# cAMP-dependent protein kinase catalytic subunit beta (PRKACB) in Homo sapiens (entries 1 to 211 of 635)

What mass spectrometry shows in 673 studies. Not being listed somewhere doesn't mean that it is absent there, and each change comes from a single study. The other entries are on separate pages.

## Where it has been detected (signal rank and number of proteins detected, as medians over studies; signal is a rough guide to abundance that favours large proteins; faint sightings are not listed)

- dentate gyrus: no. 280 of 4900 (1 study)
- pancreatic stroma: no. 320 of 5300 (1 study)
- iPSC-derived dopaminergic neurons: no. 460 of 8800 (1 study)
- iPSC-derived midbrain progenitor cells: no. 520 of 6700 (1 study)
- exocrine pancreas parenchyma: no. 490 of 5900 (1 study)
- skeletal muscle: no. 430 of 3600 (6 studies, 270 to 3200)
- BJ fibroblasts: no. 400 of 2500 (1 study)
- lymphoma cell lines: no. 830 of 9100 (1 study)
- subplate: no. 250 of 830 (1 study)
- CA1 region of hippocampus: no. 640 of 5300 (1 study)
- CD34+ hematopoietic stem/progenitor cells: no. 770 of 7000 (1 study)
- temporal cortex: no. 640 of 4800 (2 studies, 380 to 900)
- B cells: no. 670 of 4900 (2 studies, 520 to 830)
- platelets: no. 540 of 3100 (7 studies, 320 to 1100)
- femoral artery: no. 620 of 3600 (1 study)
- entorhinal cortex: no. 710 of 4800 (1 study)
- parietal cortex: no. 630 of 3700 (1 study)
- cerebral cortex: no. 710 of 4600 (6 studies, 270 to 1600)
- adipose tissue mast cells: no. 580 of 3000 (1 study)
- occipital cortex: no. 660 of 3800 (1 study)
- temporal lobe: no. 660 of 3800 (1 study)
- anterior lens capsule: no. 810 of 5500 (1 study)
- brain: no. 800 of 5100 (3 studies, 330 to 1600)
- substantia nigra: no. 650 of 3200 (4 studies, 630 to 1900)
- glioma stem cells: no. 1100 of 8500 (2 studies, 1000 to 1100)
- skin mast cells: no. 620 of 2900 (1 study)
- cerebellar white matter: no. 340 of 890 (1 study)
- perirhinal cortex: no. 840 of 4900 (1 study)
- pancreatic islets: no. 1000 of 6900 (1 study)
- exocrine pancreas: no. 1000 of 6700 (1 study)
- striatum: no. 360 of 840 (1 study)
- HCT-15 cells: no. 900 of 5400 (1 study)
- left ventricle myocardium: no. 660 of 2700 (2 studies, 360 to 950)
- adrenal gland: no. 1000 of 6300 (3 studies, 690 to 1600)
- spinal cord: no. 360 of 820 (1 study)
- kidney tubules: no. 910 of 5000 (1 study)
- naive T cells: no. 970 of 5400 (1 study)
- hippocampus: no. 860 of 4100 (4 studies, 550 to 1500)
- liver sinusoidal endothelial cells: no. 1100 of 6800 (1 study)
- thyroid gland: no. 890 of 4000 (1 study)
- CD4+ CAR-T cells: no. 1000 of 5100 (1 study)
- MOLT-4 cells: no. 1100 of 6100 (1 study)
- blood platelets: no. 740 of 2600 (2 studies, 680 to 790)
- frontal cortex: no. 880 of 3500 (6 studies, 600 to 2000)
- HEL cells: no. 1100 of 5500 (1 study)
- memory T cells: no. 1100 of 5500 (1 study)
- glioblastoma tumor: no. 850 of 3100 (1 study)
- medulla oblongata: no. 820 of 2900 (1 study)
- thymus: no. 850 of 3100 (1 study)
- frontal lobe: no. 840 of 3000 (1 study)
- RERF-LC-KJ cells: no. 880 of 3300 (1 study)
- HepaRG cells: no. 760 of 2400 (1 study)
- neurons: no. 1200 of 5800 (1 study)
- cerebellar cortex: no. 440 of 790 (1 study)
- neutrophils: no. 980 of 3900 (2 studies, 670 to 1300)
- infrarenal aorta: no. 760 of 2300 (1 study)
- CD34+ bone marrow cells: no. 1000 of 4100 (1 study)
- appendix: no. 710 of 2000 (1 study)
- peripheral blood leukocytes: no. 1000 of 4100 (1 study)
- induced neurons: no. 1300 of 6700 (4 studies, 520 to 2000)
- articular chondrocytes: no. 1400 of 7200 (1 study)
- peripheral blood leukemia cells: no. 1200 of 5600 (3 studies, 1200 to 1800)
- brain microvascular endothelial cells: no. 1200 of 4900 (5 studies, 830 to 2000)
- colon submucosa/wall: no. 920 of 3000 (1 study)
- middle temporal gyrus: no. 960 of 3200 (1 study)
- occipital artery: no. 1100 of 4200 (1 study)
- peripheral blood mononuclear cells: no. 1300 of 6100 (4 studies, 550 to 2600)
- iPSC-derived midbrain dopaminergic neurons: no. 1400 of 6800 (2 studies, 1200 to 1600)
- blood neutrophils: no. 1100 of 4100 (3 studies, 1000 to 1200)
- skin-derived mast cells: no. 1100 of 4100 (1 study)
- conventional CD4+ T cells: no. 950 of 3000 (1 study)
- foreskin fibroblasts: no. 1200 of 5100 (2 studies, 1200 to 1300)
- SU-DIPGXIII cells: no. 890 of 2600 (1 study)
- NCI-H838 cells: no. 980 of 3100 (1 study)
- UT-7 cells: no. 1300 of 5900 (1 study)
- hippocampal graft (Homo sapiens with Mus musculus): no. 1500 of 7600 (1 study)
- HFF-1 cells (Homo sapiens with Monkeypox virus): no. 960 of 3000 (1 study)
- MCF7-TR cells: no. 980 of 3100 (1 study)
- colon: no. 1200 of 4300 (5 studies, 770 to 2500)
- hepatic stellate cells: no. 1400 of 6400 (1 study)
- Purkinje cells: no. 1000 of 3400 (1 study)
- LNCaP cells: no. 1400 of 6000 (7 studies, 880 to 2300)
- cytotrophoblast progenitor cells: no. 960 of 2900 (1 study)
- white matter: no. 990 of 3100 (4 studies, 590 to 3300)
- GAMG cells: no. 1500 of 7000 (2 studies, 1300 to 1700)
- Huh7 cells (Homo sapiens with Poliovirus): no. 760 of 1800 (1 study)
- bone marrow mesenchymal progenitor cells: no. 1100 of 3500 (1 study)
- cortical plate: no. 920 of 2600 (1 study)
- melanoma: no. 1600 of 7300 (3 studies, 1100 to 3600)
- olfactory bulb: no. 1000 of 3000 (2 studies, 820 to 1200)
- MNT-1 cells: no. 1400 of 5800 (2 studies, 1200 to 1600)
- CD4+ T cells: no. 1600 of 7700 (3 studies, 680 to 1900)
- iPSC-derived endothelial cells: no. 1500 of 6700 (1 study)
- iPSC-derived neurons: no. 1600 of 6900 (3 studies, 880 to 3300)
- WM239A cells: no. 1600 of 7200 (1 study)
- amygdala: no. 780 of 1700 (1 study)
- dorsal subventricular zone: no. 520 of 770 (1 study)
- high-grade glioma: no. 1300 of 4600 (1 study)
- HEL92.1.7 cells: no. 1400 of 5800 (1 study)
- T cells: no. 1400 of 5100 (3 studies, 510 to 2900)
- mural thrombus: no. 790 of 1700 (1 study)
- pancreas: no. 1300 of 4400 (4 studies, 1000 to 1400)
- Ramos cells: no. 1600 of 6600 (3 studies, 810 to 3800)
- Jurkat cells: no. 1600 of 6500 (10 studies, middle half 1300 to 2000)
- DAOY cells: no. 1500 of 5900 (2 studies, 910 to 2100)
- sensorimotor cortex: no. 1100 of 3200 (1 study)
- CD8+ T cells: no. 1000 of 2800 (2 studies, 500 to 1500)
- umbilical cord blood: no. 910 of 2200 (1 study)
- temporal artery: no. 1300 of 4200 (1 study)
- regulatory T cells: no. 1100 of 3100 (1 study)
- cerebellum: no. 1200 of 3700 (5 studies, 1100 to 2200)
- mesenchymal stem cells: no. 1600 of 6300 (3 studies, 1100 to 3200)
- CD3+ T cells: no. 1100 of 3100 (1 study)
- SET-2 cells: no. 1500 of 5900 (1 study)
- NCI-H660 cells: no. 1900 of 9500 (1 study)
- medulloblastoma tumor: no. 1800 of 8300 (1 study)
- kidney organoids: no. 1300 of 4200 (1 study)
- urinary bladder: no. 1400 of 4600 (1 study)
- thrombus: no. 710 of 1200 (1 study)
- colon mucosa: no. 1200 of 3700 (4 studies, 1100 to 1500)
- Panc-1 cells: no. 1600 of 5900 (5 studies, 880 to 3300)
- NCI-H1568 cells: no. 1700 of 7200 (1 study)
- Huh7 cells (Homo sapiens with Dengue virus): no. 870 of 1800 (1 study)
- CD8+ T cell clones: no. 1100 of 2800 (1 study)
- HaCaT cells: no. 2000 of 9000 (2 studies, 1500 to 2400)
- sputum: no. 1100 of 2600 (1 study)
- MFM223 and MDA-MB-231 cells: no. 1800 of 6900 (1 study)
- NCI-H1975 cells: no. 1200 of 3000 (1 study)
- colorectal tumor: no. 1700 of 6100 (3 studies, 1400 to 3300)
- cultured cancer cells: no. 1900 of 8300 (1 study)
- PSN1 cells: no. 2000 of 8900 (1 study)
- podocytes: no. 1200 of 2900 (1 study)
- SUP-T1 cells: no. 1200 of 3100 (1 study)
- bronchial epithelial cells (Homo sapiens with Severe acute respiratory syndrome-related coronavirus): no. 1600 of 5400 (1 study)
- umbilical vein endothelial cells: no. 1700 of 5900 (3 studies, 1200 to 3400)
- LOUCY cells: no. 1300 of 3600 (1 study)
- heart left ventricle: no. 1400 of 4300 (4 studies, 540 to 3300)
- liver: no. 1500 of 4800 (12 studies, middle half 1300 to 3000)
- MOLT-16 cells: no. 1300 of 3400 (1 study)
- dental pulp stem cells: no. 1400 of 4400 (1 study)
- KARPAS-45 cells: no. 1300 of 3400 (1 study)
- HFF-1 cells: no. 1400 of 4000 (3 studies, 1000 to 1600)
- diffuse intrinsic pontine glioma cells: no. 1200 of 2600 (1 study)
- skull: no. 1300 of 3300 (1 study)
- endometrium: no. 1400 of 4000 (1 study)
- Mono-Mac-6 cells: no. 1800 of 6000 (1 study)
- prefrontal cortex: no. 920 of 1600 (3 studies, 810 to 1000)
- H226 cells: no. 1300 of 3100 (1 study)
- U-87 MG cells: no. 1600 of 5200 (4 studies, 89 to 5400)
- glioblastoma cells: no. 1900 of 7200 (3 studies, 1300 to 4500)
- circulating osteoprogenitor cells: no. 1200 of 2900 (1 study)
- bone marrow plasma cells: no. 1600 of 4900 (2 studies, 1200 to 2000)
- MOLM-13 cells: no. 2000 of 7600 (2 studies, 1700 to 2300)
- cortical organoids: no. 1600 of 4900 (4 studies, 140 to 2700)
- SH-SY5Y cells: no. 2000 of 7500 (11 studies, middle half 1600 to 3200)
- pancreatic β-like cell spheroids: no. 1100 of 2400 (1 study)
- lung tumor: no. 1600 of 4700 (3 studies, 940 to 3100)
- GP2d cells: no. 1800 of 6200 (1 study)
- Huh7 cells (Homo sapiens with Zika virus): no. 980 of 1800 (1 study)
- medulloblastoma: no. 2000 of 7700 (2 studies, 1800 to 2300)
- cardiac fibroblasts: no. 1500 of 3900 (1 study)
- double-positive cells: no. 1800 of 5800 (1 study)
- DLD-1 cells: no. 2100 of 7800 (4 studies, 1600 to 2500)
- nasal mucosa: no. 1500 of 4000 (1 study)
- VCaP cells: no. 1900 of 6300 (2 studies, 950 to 2800)
- Kasumi-1 cells: no. 1700 of 5000 (2 studies, 1600 to 1800)
- macrophages: no. 1500 of 3900 (1 study)
- retina: no. 1500 of 4100 (2 studies, 880 to 2200)
- bronchial epithelial cells: no. 1800 of 5500 (1 study)
- triple-negative breast cancer cells: no. 1100 of 2300 (1 study)
- 293T cells: no. 1400 of 3200 (1 study)
- Huh7 xenograft tumor (Homo sapiens with Mus musculus): no. 1600 of 4400 (1 study)
- proximal tubular epithelial cells: no. 1900 of 6400 (1 study)
- paraganglioma: no. 1400 of 3500 (1 study)
- HUVEC: no. 2100 of 7500 (4 studies, 1400 to 4200)
- ML-2 cells: no. 1800 of 5800 (1 study)
- stem cell-derived islets: no. 1700 of 4700 (1 study)
- tonsil: no. 1500 of 3600 (2 studies, 1400 to 1500)
- AML cells: no. 1800 of 5700 (3 studies, 1200 to 3200)
- KG-1a cells: no. 1900 of 6000 (1 study)
- CCRF-CEM cells: no. 1500 of 3600 (1 study)
- SEM cells: no. 2200 of 8100 (1 study)
- fibroblasts (Homo sapiens with Murine respirovirus): no. 2100 of 7300 (1 study)
- ALL-SIL cells: no. 1400 of 3300 (1 study)
- ovary: no. 1500 of 3600 (2 studies, 430 to 2500)
- SK-N-BE(2) cells (Homo sapiens with Human alphaherpesvirus 3): no. 1800 of 5600 (1 study)
- bronchial epithelial cells (Homo sapiens with Severe acute respiratory syndrome coronavirus 2): no. 1800 of 5400 (1 study)
- HMy2.C1R cells: no. 2200 of 7700 (1 study)
- carotid atherosclerotic plaque: no. 1700 of 4400 (1 study)
- BT-549 cells: no. 2100 of 7000 (3 studies, 850 to 4400)
- PEER cells: no. 1500 of 3400 (1 study)
- LM3 cells: no. 1800 of 5300 (1 study)
- EOL-1 cells: no. 1900 of 5900 (1 study)
- embryoid bodies: no. 2200 of 7200 (1 study)
- HT-1080 cells: no. 2100 of 6500 (2 studies, 2000 to 2100)
- RS4;11 cells: no. 1900 of 5800 (1 study)
- HepG2 cells: no. 2300 of 8000 (6 studies, 1600 to 4200)
- neuroblastoma cells: no. 1600 of 3800 (1 study)
- valve interstitial cells: no. 2300 of 7600 (1 study)
- ARPE-19 cells: no. 2100 of 6600 (2 studies, 1400 to 2800)
- iPSC-derived cortical neurons: no. 1900 of 5500 (2 studies, 1200 to 2600)
- KG-1 cells: no. 2000 of 6000 (1 study)
- AC16 cells: no. 2100 of 6500 (2 studies, 1500 to 2700)
- OCI-AML3 cells: no. 2000 of 6000 (1 study)
- H4 cells: no. 1900 of 5100 (1 study)
- SD-1 cells: no. 2000 of 5700 (1 study)
- CD4+CCR6+ T cells: no. 1800 of 5000 (1 study)
- HSB-2 cells: no. 1500 of 3300 (1 study)
- fibroblasts: no. 2200 of 6800 (5 studies, 1100 to 2800)
- Hs 578T cells: no. 2000 of 5600 (2 studies, 1700 to 2300)
- OCI-Ly1 cells: no. 2400 of 7900 (1 study)